amiB – ATP-dependent protease ATP-binding subunit-like protein AmiB, Pseudomonas aeruginosa

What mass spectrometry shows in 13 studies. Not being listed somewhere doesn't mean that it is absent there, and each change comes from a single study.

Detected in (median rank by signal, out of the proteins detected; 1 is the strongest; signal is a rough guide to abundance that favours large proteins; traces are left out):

- cultured cells (Pseudomonas aeruginosa with Pseudomonas phage WCHPA-P1): rank 550 of 3400 (1 study)
- cultured cells (Pseudomonas aeruginosa with Pseudomonas phage phiKZ): rank 910 of 3000 (2 studies, 700 to 1100)
- cultured cells: rank 1100 of 3100 (10 studies, middle half 890 to 1600)
- intracellular in epithelial cells (Pseudomonas aeruginosa with Homo sapiens): rank 2400 of 4200 (1 study)

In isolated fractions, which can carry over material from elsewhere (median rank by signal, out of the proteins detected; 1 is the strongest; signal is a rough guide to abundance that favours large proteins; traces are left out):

- cultured cells, extracellular vesicles: rank 190 of 1200 (1 study)

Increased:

- Pseudomonas aeruginosa cultured in LB medium to early stationary phase; oxaborole-resistant mutant 5 vs wild type: 2.5× (n=4)
- Pseudomonas aeruginosa cultured in LB medium to early stationary phase; oxaborole-resistant mutant 7 vs wild type: 2.8× (n=4)
- Pseudomonas aeruginosa cultured in LB medium to early stationary phase; oxaborole-resistant mutant 11 vs wild type: 1.6× (n=4)

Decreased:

- Pseudomonas aeruginosa clinical isolate LESB58 grown in cation-adjusted Mueller-Hinton broth; piperacillin (4 h) vs untreated 4 h control: 2.5× (n=4)